H16_B2239 Alkyl hydroperoxide reductase C, Cupriavidus necator

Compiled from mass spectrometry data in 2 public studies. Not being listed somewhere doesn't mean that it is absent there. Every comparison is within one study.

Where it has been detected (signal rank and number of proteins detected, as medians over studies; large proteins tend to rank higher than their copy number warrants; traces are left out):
- cultured cells	no. 340 of 3100 (2 studies, 130 to 550)

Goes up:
- Cupriavidus necator H16 strain 2071 autotrophic cultures; 5% CO2 vs 0.05% CO2: 3.3-fold (n=3)

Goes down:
- Cupriavidus necator H16 cells from substrate-limited chemostats; dilution rate 0.25 per h vs 0.05 per h, both fructose-limited: 7.4-fold (n=4)